# atp7 (ATP synthase subunit d, mitochondrial) in Schizosaccharomyces pombe

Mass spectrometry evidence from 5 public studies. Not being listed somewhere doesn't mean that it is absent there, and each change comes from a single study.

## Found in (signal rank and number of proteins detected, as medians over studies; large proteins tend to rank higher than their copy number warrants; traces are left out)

- cultured cells  #500 of 1800 (4 studies, 240 to 520)

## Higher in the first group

- Schizosaccharomyces pombe whole-cell lysates; phosphate-free medium for 8 h vs before starvation: 1.7×
- Schizosaccharomyces pombe whole-cell lysates; phosphate-free medium for 12 h vs before starvation: 1.9×
- Schizosaccharomyces pombe whole-cell lysates; phosphate-free medium for 24 h vs before starvation: 2.3×